Tpbg (Trophoblast glycoprotein) in Rattus norvegicus

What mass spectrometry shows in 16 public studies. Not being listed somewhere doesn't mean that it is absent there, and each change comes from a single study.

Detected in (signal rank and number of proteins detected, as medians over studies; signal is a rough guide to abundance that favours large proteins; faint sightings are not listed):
- bone marrow mesenchymal stromal cells | no. 2300 of 7300 (1 study)
- hippocampus | no. 2900 of 8000 (3 studies, 930 to 5800)
- lateral septum | no. 2400 of 3800 (1 study)
- spinal cord | no. 3300 of 6600 (3 studies, 2500 to 3800)
- medial amygdala | no. 2900 of 4500 (1 study)
- frontal cortex | no. 3600 of 5800 (2 studies, 2800 to 4500)
- nucleus accumbens | no. 3800 of 5900 (2 studies, 2700 to 5000)

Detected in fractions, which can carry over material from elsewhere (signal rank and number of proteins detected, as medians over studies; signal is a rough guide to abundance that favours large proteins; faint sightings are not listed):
- brain, synaptic vesicles | no. 660 of 3200 (1 study)
- L6 myoblasts, membranes | no. 1200 of 6200 (1 study)

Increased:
- hippocampus of 8.5-month-old male rats | NHE6 knockout vs wild type | 1.4x (n=7)

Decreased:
- membrane-enriched fraction of rat L6 myoblast cell line differentiated into myotubes | 1 day of differentiation vs undifferentiated myoblasts | 1.5x (n=3)
- membrane-enriched fraction of rat L6 myoblast cell line differentiated into myotubes | 3 days of differentiation vs undifferentiated myoblasts | 1.6x (n=3)
- membrane-enriched fraction of rat L6 myoblast cell line differentiated into myotubes | 7-day myotubes vs undifferentiated myoblasts | 3x (n=3)

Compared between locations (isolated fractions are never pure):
- Rattus norvegicus brain | synaptic vesicle fraction vs synaptosome fraction | 2.3x higher (n=3)